Saccharomyces cerevisiae CFD1 – Cytosolic Fe-S cluster assembly factor CFD1

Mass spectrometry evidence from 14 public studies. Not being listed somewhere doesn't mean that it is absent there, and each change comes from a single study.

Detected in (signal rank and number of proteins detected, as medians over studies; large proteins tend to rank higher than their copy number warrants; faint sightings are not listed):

cultured cells | rank 2700 of 4200 (12 studies, middle half 1700 to 3000)

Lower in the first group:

46 °C for 10 min vs 25 °C [soluble fraction of Saccharomyces cerevisiae cultures]: 3.2x (n=3)
46 °C for 30 min vs 25 °C [soluble fraction of Saccharomyces cerevisiae cultures]: quantified only in 25 °C (n=3)
nitrogen limitation (C/N 30) vs carbon limitation [Saccharomyces cerevisiae chemostat cultures at dilution rate 0.2 per hour]: 1.5x (n=2)
nitrogen limitation (C/N 50) vs carbon limitation [Saccharomyces cerevisiae chemostat cultures at dilution rate 0.2 per hour]: 1.6x (n=2)

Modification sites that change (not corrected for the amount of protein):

S291 phosphorylation (P40558): 8 days of starvation vs exponential growth, both untreated [Saccharomyces cerevisiae cells grown in SD medium]: 2.6x higher (n=3)
S291 phosphorylation (P40558): starvation vs exponential growth [Saccharomyces cerevisiae BY4741 cells]: 2.1x lower (n=2)